## Homo sapiens CYP4F12 (Cytochrome P450 4F12) [Q9HCS2]

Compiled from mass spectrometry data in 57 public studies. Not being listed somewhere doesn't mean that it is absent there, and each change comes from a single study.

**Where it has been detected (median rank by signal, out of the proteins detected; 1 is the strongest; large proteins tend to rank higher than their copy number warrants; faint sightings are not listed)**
colorectal tumor [#2000 of 8000 (2 studies, 1600 to 2400)]
intestinal epithelial cell monolayers [#1600 of 5500 (1 study)]
Capan-2 cells [#1700 of 4900 (1 study)]
hepatocytes [#1800 of 3800 (6 studies, 1300 to 2200)]
primary hepatocytes [#2200 of 5400 (2 studies, 1600 to 2700)]
HaCaT cells [#2900 of 8400 (3 studies, 2600 to 5500)]
liver [#2200 of 4800 (16 studies, middle half 1900 to 2500)]
enteroids [#2900 of 6300 (1 study)]
hepatocyte spheroids [#2000 of 3200 (1 study)]
bile duct [#2500 of 4600 (1 study)]
jejunal enterocytes [#2900 of 6200 (1 study)]
jejunal mucosa [#3000 of 6400 (1 study)]
LS180 cells [#4100 of 11000 (1 study)]
HepG2 cells [#3400 of 7300 (8 studies, middle half 2200 to 3900)]
colon goblet cells [#3400 of 6800 (1 study)]
esophagus [#3300 of 6000 (1 study)]
patient-derived tumoroids [#3400 of 6600 (1 study)]
SW1463 cells [#4100 of 8600 (1 study)]
liver spheroids [#3600 of 5900 (1 study)]
jejunal enteroids [#3800 of 6700 (1 study)]
Huh7 cells [#5100 of 11000 (1 study)]
1321N1 cells [#5600 of 11000 (1 study)]
N/TERT-1 keratinocytes [#4500 of 6900 (1 study)]
Huh7 cells (Homo sapiens with MERS coronavirus) [#4800 of 6900 (1 study)]
colon organoids [#5100 of 7400 (1 study)]
MIA PaCa-2 cells [#5800 of 8600 (1 study)]

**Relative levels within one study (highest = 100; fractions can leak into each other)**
liver cancer cell lines 100, esophagus cancer cell lines 98, prostate cancer cell lines 87, upper aerodigestive tract cancer cell lines 77, down to pleura cancer cell lines 19
HCC70 cells 100, HCC1937 cells 70, HCC1954 cells 23, HCC1187 cells 12, down to MCF7 cells 8
hepatocytes 100

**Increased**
neoplastic parenchyma vs histologically healthy acinar parenchyma [microdissected parenchymal regions of pancreas from pancreatic ductal adenocarcinoma patients]: 4.6-fold (n=9)
14 days on 2D polystyrene vs day 0 [CD34-positive hematopoietic stem cells from mobilized peripheral blood of healthy donors, expanded in vitro]: 3.5-fold (n=4)
14 days on 3D PDMS scaffolds vs day 0 [CD34-positive hematopoietic stem cells from mobilized peripheral blood of healthy donors, expanded in vitro]: 3.4-fold (n=4)
apical-out suspension culture vs Matrigel culture, both in differentiation medium for 6 days [human jejunal enteroids derived from adult stem cells]: 1.8-fold (n=4)
hepatocellular carcinoma vs intrahepatic cholangiocarcinoma on normal liver [fresh-frozen tumour tissue from patients with liver or bile duct cancers]: 6.7-fold (n=6)
48 h after enzymatic dissociation vs undissociated monolayer [human induced pluripotent stem cell-derived retinal pigment epithelium monolayers]: 1.9-fold (n=3)
rosiglitazone vs DMSO (8 days) [in vitro differentiated human SGBS adipocytes]: 1.9-fold (n=3)
10 µM TBBPA vs DMSO (8 days) [in vitro differentiated human SGBS adipocytes]: 2.3-fold (n=4)
10 µM TCBPA vs DMSO (8 days) [in vitro differentiated human SGBS adipocytes]: 2-fold (n=4)
hypoxia vs normoxia, both at pH 7.4 [human SW1222 colorectal cancer cells]: 1.7-fold (n=3)
hypoxia vs normoxia, both at pH 6.4 [human SW1222 colorectal cancer cells]: 1.7-fold (n=3)
acidic pH 6.4 vs pH 7.4, both in hypoxia [human SW1222 colorectal cancer cells]: 1.5-fold (n=3)

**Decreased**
3D culture vs 2D culture [human C3A hepatocellular carcinoma cells]: 3.6-fold (n=3)
PRMT6 knockout vs none, both in JMJD5 knockout cells [human HepG2 cells]: 1.7-fold (n=3)
hepatocellular carcinoma tumor vs adjacent non-tumor tissue [liver tissue from patients with hepatocellular carcinoma]: 4.1-fold (n=124)
hepatocellular carcinoma tumor vs matched adjacent non-tumor tissue [liver tissue of hepatocellular carcinoma patients]: 6.8-fold (n=8)
lymphocyte-rich hepatocellular carcinoma vs adjacent normal tissue [formalin-fixed paraffin-embedded liver tissue from patients with hepatocellular carcinoma]: 4-fold (n=13)
hepatocellular carcinoma tumor vs adjacent non-tumorous liver [immune cell-depleted cell pellets (tumor, hepatocyte and stromal cells) from liver tissue of patients with hepatocellular carcinoma]: 3.2-fold (n=29)
severe alcohol-related hepatitis vs healthy liver [RIPA-soluble protein fraction of human liver tissue]: 5-fold (n=11)
alcohol-related cirrhosis vs healthy liver [RIPA-soluble protein fraction of human liver tissue]: 2.2-fold (n=11)

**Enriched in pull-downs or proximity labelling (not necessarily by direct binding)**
x-alk-IAA probe with UV vs DMSO vehicle [neutravidin pull-downs of clicked probe-labeled proteins from human epithelial cancer cells]: quantified only in x-alk-IAA UV (n=4)

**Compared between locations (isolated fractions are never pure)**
hepatic stellate cells vs hepatocytes [Homo sapiens]: quantified only in Hepatocytes (n=3)
liver sinusoidal endothelial cells vs hepatocytes [Homo sapiens]: quantified only in Hepatocytes (n=3)